pgk Phosphoglycerate kinase in Escherichia coli

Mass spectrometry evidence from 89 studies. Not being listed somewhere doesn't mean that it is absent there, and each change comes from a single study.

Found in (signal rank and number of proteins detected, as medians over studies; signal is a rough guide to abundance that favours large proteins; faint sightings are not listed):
  cultured cells (Escherichia coli with Eggerthella lenta) — #7 of 1300 (1 study)
  biofilm — #24 of 2100 (2 studies, 18 to 31)
  cultured cells — #24 of 1600 (70 studies, middle half 15 to 50)
  adhered cells — #23 of 1000 (1 study)
  cultured cells (Escherichia coli with Escherichia phage hildybeyeler) — #39 of 2400 (1 study)
  cultured cells (Escherichia coli with Piromyces finnis) — #36 of 1600 (1 study)
  cultured cells (Escherichia coli with Escherichia virus T7) — #60 of 2700 (1 study)
  SNU-C5 cells (Homo sapiens with Escherichia coli) — #1700 of 9100 (1 study)

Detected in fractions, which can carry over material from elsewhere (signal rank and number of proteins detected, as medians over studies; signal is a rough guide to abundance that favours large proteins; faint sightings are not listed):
  culture medium (Escherichia phage lambda with Escherichia coli) — #8 of 1500 (1 study)
  cultured cells, soluble fraction — #33 of 2100 (1 study)
  cultured cells, Tris-soluble fraction — #27 of 830 (1 study)
  cultured cells, 20S particles — #35 of 1100 (1 study)
  cultured cells, insoluble fraction — #49 of 1500 (4 studies, 32 to 72)
  cultured cells, 30S ribosomal particles — #50 of 1000 (1 study)
  cultured cells, protein aggregates — #85 of 2400 (1 study)
  cultured cells, OOPS interphase — #71 of 1100 (1 study)
  cultured cells, inclusion bodies — #82 of 1100 (1 study)
  cultured cells, 40S particles — #82 of 1000 (1 study)
  cultured cells, ribosomes — #67 of 660 (1 study)
  cultured cells, 50S ribosomal particles — #110 of 860 (1 study)
  cultured cells, biomineralized gold nanoparticles — #62 of 230 (1 study)
  cultured cells, soluble high molecular weight fraction — #210 of 1800 (1 study)
  colony biofilm, outer membrane and extracellular matrix — #140 of 610 (1 study)
  cultured cells, membrane vesicles, gradient fraction 10 — #280 of 1100 (1 study)
  cultured cells, membrane vesicles — #380 of 1500 (1 study)
  cultured cells, membrane vesicles, gradient fraction 11 — #430 of 1900 (1 study)
  cultured cells, membrane vesicles, gradient fraction 8 — #510 of 2000 (1 study)

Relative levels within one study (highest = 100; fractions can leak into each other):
  fractions of cultured cells: membrane vesicles, gradient fraction 11 100, membrane vesicles, gradient fraction 10 95, membrane vesicles 94, membrane vesicles, gradient fraction 8 86, down to membrane vesicles, gradient fraction 3 50
  fractions of cultured cells: Tris-soluble fraction 100, Tris/Triton X-100-soluble fraction 11, Tris/SDS-soluble fraction 1

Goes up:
  early stationary phase vs exponential phase — Escherichia coli K-12 DH5α cells grown in M9LB medium — 1.5-fold (n=3)
  2,2'-dipyridyl (iron chelation) vs no chelator, in tusA deletion — Escherichia coli BW25113 cells grown anaerobically in LB with nitrate — 1.5-fold (n=3)
  EPEC-0 infection (2 h) vs uninfected — human SNU-C5 colorectal cancer cells — 11-fold (n=2)
  EPEC-1 infection (2 h) vs uninfected — human SNU-C5 colorectal cancer cells — 49-fold (n=2)
  EPEC-2 infection (2 h) vs uninfected — human SNU-C5 colorectal cancer cells — 46-fold (n=2)
  EPEC-1 TirAA infection (2 h) vs uninfected — human SNU-C5 colorectal cancer cells — 64-fold (n=2)

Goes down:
  dnaKJ and lon deletion vs wild type — Escherichia coli MG1655 cells grown in LB — 1.5-fold (n=2)
  periplasmic hGH production (OmpA signal peptide) vs empty vector — Escherichia coli W3110 Δrha cells carrying a rhamnose-inducible expression vector, grown in LB — 2.1-fold (n=3)
  aerobic vs anaerobic growth, wild type — uropathogenic Escherichia coli CFT073 cells grown in MOPS glucose minimal medium — 2.4-fold (n=3)
  aerobic vs anaerobic growth, wild type — Escherichia coli K-12 MG1655 cells grown in MOPS glucose minimal medium — 2.2-fold (n=3)
  90 min outgrowth vs stationary phase (0 min) — Escherichia coli K-12 cells growing in LB — 1.6-fold (n=2)
  hfq deletion vs wild type — Escherichia coli K-12 MG1655 cells grown in Gutnick minimal medium and nitrogen-starved for 24 h — 1.4-fold (n=3)
  nitroxoline-resistant mutant M10 vs wild type — Escherichia coli ATCC 25922 grown to early stationary phase in Mueller-Hinton broth — 1.8-fold (n=4)
  tusA deletion vs wild type — Escherichia coli BW25113 cells grown anaerobically in LB with nitrate — 1.6-fold (n=3)
  mnmA deletion vs wild type — Escherichia coli BW25113 cells grown anaerobically in LB with nitrate — 2.5-fold (n=3)
  evolved clones after 18 rounds of adaptive evolution vs starting unevolved strain — engineered fermentation-deficient Escherichia coli CM15 strain expressing the rBOX fatty-alcohol pathway, grown on glucose in M9 medium — 2-fold (n=3)

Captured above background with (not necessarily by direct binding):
  PpiD-SPA pull-down vs control pull-down — anti-FLAG pull-downs of peptidisc-reconstituted membrane proteome from Escherichia coli K-12 cells — 4.1-fold (n=6)
  Ap3A photoaffinity probe with UV vs beads only — streptavidin pull-downs from wild-type Escherichia coli cell lysate — 34-fold (n=3)
  Ap3A photoaffinity probe vs control compound con-1 — streptavidin pull-downs from wild-type Escherichia coli cell lysate — 31-fold (n=3)
  Ap3A photoaffinity probe with UV vs without UV — streptavidin pull-downs from wild-type Escherichia coli cell lysate — 16-fold (n=3)
  Ap3A photoaffinity probe vs probe with excess unlabeled Ap3A competitor — streptavidin pull-downs from wild-type Escherichia coli cell lysate — 4.7-fold (n=3); this study has 3 more such comparisons

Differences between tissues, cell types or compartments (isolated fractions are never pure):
  Tris/Triton X-100-soluble fraction vs Tris-soluble fraction — Escherichia coli K-12 MG1655 cells grown in LB to early stationary phase — 5.6-fold lower (n=3)
  Tris/SDS-soluble fraction vs Tris-soluble fraction — Escherichia coli K-12 MG1655 cells grown in LB to early stationary phase — 190-fold lower (n=3)
  outer membrane vesicles vs parent whole bacteria — Escherichia coli cultured cells — 77-fold lower (n=3)